**ffh, Signal recognition particle protein, Pseudomonas aeruginosa**

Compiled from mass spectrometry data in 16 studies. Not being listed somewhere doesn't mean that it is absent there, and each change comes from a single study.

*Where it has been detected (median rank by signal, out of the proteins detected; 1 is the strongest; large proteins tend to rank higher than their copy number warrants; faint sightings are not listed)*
cultured cells (Pseudomonas aeruginosa with Pseudomonas phage phiKZ) — no. 340 of 3000 (2 studies, 230 to 450)
intracellular in epithelial cells (Pseudomonas aeruginosa with Homo sapiens) — no. 720 of 4200 (1 study)
cultured cells — no. 600 of 2800 (13 studies, middle half 420 to 850)
cultured cells (Pseudomonas aeruginosa with Pseudomonas phage WCHPA-P1) — no. 1200 of 3400 (1 study)

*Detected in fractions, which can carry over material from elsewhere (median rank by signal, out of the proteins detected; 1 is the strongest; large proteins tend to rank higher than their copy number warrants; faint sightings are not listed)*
cultured cells, extracellular vesicles — no. 150 of 1800 (1 study)
cultured cells, polyphosphate granule-enriched pellet — no. 99 of 720 (1 study)

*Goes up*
Pseudomonas aeruginosa UCBPP-PA14 cells in MOPS minimal medium | nutrient-replete growth vs 48 h nitrogen starvation | 2.1× (n=4)